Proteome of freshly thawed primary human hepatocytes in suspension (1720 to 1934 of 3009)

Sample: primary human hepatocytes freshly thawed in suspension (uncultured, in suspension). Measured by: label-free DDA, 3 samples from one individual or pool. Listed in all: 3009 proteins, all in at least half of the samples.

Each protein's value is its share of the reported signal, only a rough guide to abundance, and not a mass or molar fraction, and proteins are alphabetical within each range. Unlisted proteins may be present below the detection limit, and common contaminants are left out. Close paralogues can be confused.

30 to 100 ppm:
* ABHD11 – sn-1-specific diacylglycerol lipase ABHD11
* ABHD6 – Monoacylglycerol lipase ABHD6
* ABRACL – Costars family protein ABRACL
* ACACA – Acetyl-CoA carboxylase 1
* ACADL – Long-chain specific acyl-CoA dehydrogenase, mitochondrial
* ACOT9 – Acyl-coenzyme A thioesterase 9, mitochondrial
* ACYP2 – Acylphosphatase-2
* ADSS2 – Adenylosuccinate synthetase isozyme 2
* AFDN – Afadin
* AGPS – Alkyldihydroxyacetonephosphate synthase, peroxisomal
* AKAP1 – A-kinase anchor protein 1, mitochondrial
* ALCAM – CD166 antigen
* ANKFY1 – Rabankyrin-5
* ANXA11 – Annexin A11
* AP2S1 – AP-2 complex subunit sigma
* APOL3 – Apolipoprotein L3
* ARFGAP2 – ADP-ribosylation factor GTPase-activating protein 2
* ARL6IP5 – PRA1 family protein 3
* ARPC5L – Actin-related protein 2/3 complex subunit 5-like protein
* AS3MT – Arsenite methyltransferase
* ATP6V1H – V-type proton ATPase subunit H
* BUB3 – Mitotic checkpoint protein BUB3
* C4BPA – C4b-binding protein alpha chain
* CAMK2D – Calcium/calmodulin-dependent protein kinase type II subunit delta
* CAPRIN1 – Caprin-1
* CARS1 – Cysteine--tRNA ligase, cytoplasmic
* CAST – Calpastatin
* CDK5RAP3 – CDK5 regulatory subunit-associated protein 3
* CDS2 – Phosphatidate cytidylyltransferase 2
* CLCC1 – Chloride channel CLIC-like protein 1
* CLPB – Mitochondrial disaggregase
* CLPTM1 – Putative lipid scramblase CLPTM1
* CNBP – CCHC-type zinc finger nucleic acid binding protein
* COMMD1 – COMM domain-containing protein 1
* CPSF6 – Cleavage and polyadenylation specificity factor subunit 6
* CPSF7 – Cleavage and polyadenylation specificity factor subunit 7
* CRKL – Crk-like protein
* CSNK2A1/CSNK2A3 – Casein kinase II subunit alpha
* CTBP1 – C-terminal-binding protein 1
* CYP4F12 – Cytochrome P450 4F12
* DARS2 – Aspartate--tRNA ligase, mitochondrial
* DCPS – m7GpppX diphosphatase
* DDAH2 – Putative hydrolase DDAH2
* DDX19A/DDX19B – ATP-dependent RNA helicase DDX19A
* DHRS2 – Dehydrogenase/reductase SDR family member 2, mitochondrial
* DHRSX – Polyprenol dehydrogenase
* DKC1 – H/ACA ribonucleoprotein complex subunit DKC1
* DMD – Dystrophin
* DNAJC25 – DnaJ homolog subfamily C member 25
* DNAJC8 – DnaJ homolog subfamily C member 8
* DNASE2 – Deoxyribonuclease-2-alpha
* DNM1L – Dynamin-1-like protein
* DPM3 – Dolichol-phosphate mannosyltransferase subunit 3
* DPP4 – Dipeptidyl peptidase 4
* DPP7 – Dipeptidyl peptidase 2
* DPYD – Dihydropyrimidine dehydrogenase [NADP(+)]
* DTX3L – E3 ubiquitin-protein ligase DTX3L
* DYNC1I2 – Cytoplasmic dynein 1 intermediate chain 2
* EEF1E1 – Eukaryotic translation elongation factor 1 epsilon-1
* EEFSEC – Selenocysteine-specific elongation factor
* EHD1 – EH domain-containing protein 1
* EIF3H – Eukaryotic translation initiation factor 3 subunit H
* EMC1 – ER membrane protein complex subunit 1
* ENOSF1 – Mitochondrial enolase superfamily member 1
* ENPP1 – Ectonucleotide pyrophosphatase/phosphodiesterase family member 1
* ERAP1 – Endoplasmic reticulum aminopeptidase 1
* ERMP1 – Endoplasmic reticulum metallopeptidase 1
* EXOC3L4 – Exocyst complex component 3-like protein 4
* F9 – Coagulation factor IX
* FBXO2 – F-box only protein 2
* FKBP5 – Peptidyl-prolyl cis-trans isomerase FKBP5
* FLOT2 – Flotillin-2
* FN3KRP – Ketosamine-3-kinase
* GCLM – Glutamate--cysteine ligase regulatory subunit
* GNAI3 – Guanine nucleotide-binding protein G(i) subunit alpha-3
* GOLPH3 – Golgi phosphoprotein 3
* GOSR1 – Golgi SNAP receptor complex member 1
* GOSR2 – Golgi SNAP receptor complex member 2
* GSPT1 – Eukaryotic peptide chain release factor GTP-binding subunit ERF3A
* GYG2 – Glycogenin-2
* HBS1L – HBS1-like protein
* HEXA – Beta-hexosaminidase subunit alpha
* HIGD2A – HIG1 domain family member 2A, mitochondrial
* HMOX2 – Heme oxygenase 2
* HNRNPH3 – Heterogeneous nuclear ribonucleoprotein H3
* HRG – Histidine-rich glycoprotein
* HTATIP2 – Protein HTATIP2
* HTRA2 – Serine protease HTRA2, mitochondrial
* IGHG1 – Immunoglobulin heavy constant gamma 1
* IGSF8 – Immunoglobulin superfamily member 8
* ILK – Scaffold protein ILK
* IPO7 – Importin-7
* ITGA5 – Integrin alpha-5
* ITIH2 – Inter-alpha-trypsin inhibitor heavy chain H2
* IYD – Iodotyrosine deiodinase 1
* KDSR – 3-ketodihydrosphingosine reductase
* LAMTOR1 – Ragulator complex protein LAMTOR1
* LANCL1 – Glutathione S-transferase LANCL1
* LDHB – L-lactate dehydrogenase B chain
* LGMN – Legumain
* LIN7C – Protein lin-7 homolog C
* LMNB2 – Lamin-B2
* LMO7 – LIM domain only protein 7
* LONP2 – Lon protease homolog 2, peroxisomal
* LPGAT1 – Acyl-CoA:lysophosphatidylglycerol acyltransferase 1
* LSR – Lipolysis-stimulated lipoprotein receptor
* MAGT1 – Dolichyl-diphosphooligosaccharide--protein glycosyltransferase subunit MAGT1
* MAIP1 – m-AAA protease-interacting protein 1, mitochondrial
* MARCHF5 – E3 ubiquitin-protein ligase MARCHF5
* MAVS – Mitochondrial antiviral-signaling protein
* MBNL1 – Muscleblind-like protein 1
* ME2 – NAD-dependent malic enzyme, mitochondrial
* MECR – Enoyl-[acyl-carrier-protein] reductase, mitochondrial
* MRPL28 – Large ribosomal subunit protein bL28m
* MRPL46 – Large ribosomal subunit protein mL46
* MRPS22 – Small ribosomal subunit protein mS22
* MRPS9 – Small ribosomal subunit protein uS9m
* MT-ND2 – NADH-ubiquinone oxidoreductase chain 2
* MYG1 – MYG1 exonuclease
* NAGA – Alpha-N-acetylgalactosaminidase
* NAGK – N-acetyl-D-glucosamine kinase
* NARS1 – Asparagine--tRNA ligase, cytoplasmic
* NCLN – BOS complex subunit NCLN
* NDUFA3 – NADH dehydrogenase [ubiquinone] 1 alpha subcomplex subunit 3
* NDUFC2/NDUFC2-KCTD14 – NADH dehydrogenase [ubiquinone] 1 subunit C2
* NFS1 – Cysteine desulfurase
* NFU1 – NFU1 iron-sulfur cluster scaffold homolog, mitochondrial
* NIF3L1 – NIF3-like protein 1
* NMRAL1 – NmrA-like family domain-containing protein 1
* NOLC1 – Nucleolar and coiled-body phosphoprotein 1
* NUCB2 – Nucleobindin-2
* NUDT9 – ADP-ribose pyrophosphatase, mitochondrial
* OMA1 – Metalloendopeptidase OMA1, mitochondrial
* OPA1 – Dynamin-like GTPase OPA1, mitochondrial
* OXSM – 3-oxoacyl-[acyl-carrier-protein] synthase, mitochondrial
* PABPN1 – Polyadenylate-binding protein 2
* PACSIN2 – Protein kinase C and casein kinase substrate in neurons protein 2
* PAK2 – Serine/threonine-protein kinase PAK 2
* PARP9 – Protein mono-ADP-ribosyltransferase PARP9
* PDAP1 – 28 kDa heat- and acid-stable phosphoprotein
* PDCD5 – Programmed cell death protein 5
* PDXP – Chronophin
* PEX11G – Peroxisomal membrane protein 11C
* PGPEP1 – Pyroglutamyl-peptidase 1
* PIK3AP1 – Phosphoinositide 3-kinase adapter protein 1
* PIN4 – Peptidyl-prolyl cis-trans isomerase NIMA-interacting 4
* PLA2G12B – Group XIIB secretory phospholipase A2-like protein
* PLIN3 – Perilipin-3
* PLS1 – Plastin-1
* PNKD – Probable thioesterase PNKD
* POLR2C – DNA-directed RNA polymerase II subunit RPB3
* PPCS – Phosphopantothenate--cysteine ligase
* PPM1A – Protein phosphatase 1A
* PPP1CB – Serine/threonine-protein phosphatase PP1-beta catalytic subunit
* PPP2R2A/PPP2R2D – Serine/threonine-protein phosphatase 2A 55 kDa regulatory subunit B alpha isoform
* PSMB9 – Proteasome subunit beta type-9
* PTRH2 – Peptidyl-tRNA hydrolase 2, mitochondrial
* PUF60 – Poly(U)-binding-splicing factor PUF60
* RALB – Ras-related protein Ral-B
* RDH10 – Retinol dehydrogenase 10
* RHOT2 – Mitochondrial Rho GTPase 2
* RPGRIP1 – X-linked retinitis pigmentosa GTPase regulator-interacting protein 1
* RPS4Y1 – Small ribosomal subunit protein eS4, Y isoform 1
* S100A6 – Protein S100-A6
* SAFB – Scaffold attachment factor B1
* SBDS – Ribosome maturation protein SBDS
* SCYL1 – N-terminal kinase-like protein
* SEC23IP – SEC23-interacting protein
* SEC24B – Protein transport protein Sec24B
* SEPHS1 – Selenide, water dikinase 1
* SEPTIN11 – Septin-11
* SERPINB6 – Serpin B6
* SF1 – Splicing factor 1
* SF3A3 – Splicing factor 3A subunit 3
* SF3B2 – Splicing factor 3B subunit 2
* SIRT3 – NAD-dependent protein deacetylase sirtuin-3, mitochondrial
* SLC22A9 – Organic anion transporter 7
* SLC26A1 – Sulfate anion transporter 1
* SLC31A1 – High affinity copper uptake protein 1
* SNRPA – U1 small nuclear ribonucleoprotein A
* SNRPA1 – U2 small nuclear ribonucleoprotein A'
* SNRPD2 – Small nuclear ribonucleoprotein Sm D2
* SNRPF – Small nuclear ribonucleoprotein F
* SNX1 – Sorting nexin-1
* SNX3 – Sorting nexin-3
* SORBS1 – Sorbin and SH3 domain-containing protein 1
* SQLE – Squalene monooxygenase
* STARD5 – StAR-related lipid transfer protein 5
* STAU1 – Double-stranded RNA-binding protein Staufen homolog 1
* STK26/STK25 – Serine/threonine-protein kinase 26
* SUGCT – Succinyl-CoA:glutarate CoA-transferase
* SYNE2 – Nesprin-2
* SYPL1 – Synaptophysin-like protein 1
* TIPRL – TIP41-like protein
* TJP2 – Tight junction protein 2
* TK2 – Thymidine kinase 2, mitochondrial
* TM9SF2 – Transmembrane 9 superfamily member 2
* TMCO1 – Calcium load-activated calcium channel
* TMEM33 – Transmembrane protein 33
* TNKS1BP1 – 182 kDa tankyrase-1-binding protein
* TNPO2 – Transportin-2
* TOMM22 – Mitochondrial import receptor subunit TOM22 homolog
* TPD52L2 – Tumor protein D54
* TSNAX – Translin-associated protein X
* UBA6 – Ubiquitin-like modifier-activating enzyme 6
* UBQLN1 – Ubiquilin-1
* UPF1 – Regulator of nonsense transcripts 1
* UQCRH – Cytochrome b-c1 complex subunit 6, mitochondrial
* VAV2 – Guanine nucleotide exchange factor VAV2
* VIL1 – Villin-1
* VKORC1L1 – Vitamin K epoxide reductase complex subunit 1-like protein 1
* XPNPEP1 – Xaa-Pro aminopeptidase 1
* YARS2 – Tyrosine--tRNA ligase, mitochondrial
* YIPF5 – Protein YIPF5
* YWHAH – 14-3-3 protein eta